**engase Cytosolic endo-beta-N-acetylglucosaminidase in Danio rerio [A1L251]**

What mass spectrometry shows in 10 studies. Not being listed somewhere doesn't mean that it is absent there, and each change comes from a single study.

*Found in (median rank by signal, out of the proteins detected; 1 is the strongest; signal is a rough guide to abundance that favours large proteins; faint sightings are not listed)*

retina	rank 510 of 1300 (1 study)
sperm	rank 1800 of 4700 (1 study)
liver	rank 2300 of 5200 (1 study)
eye	rank 1800 of 2700 (1 study)
embryo	rank 2800 of 5700 (2 studies, 2300 to 3400)
atrium	rank 3500 of 5300 (1 study)
larval trunk	rank 4000 of 6800 (1 study)
larva	rank 4000 of 6000 (1 study)

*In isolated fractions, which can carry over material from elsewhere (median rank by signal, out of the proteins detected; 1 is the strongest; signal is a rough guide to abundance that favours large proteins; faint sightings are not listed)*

lens, nucleus	rank 390 of 1500 (1 study)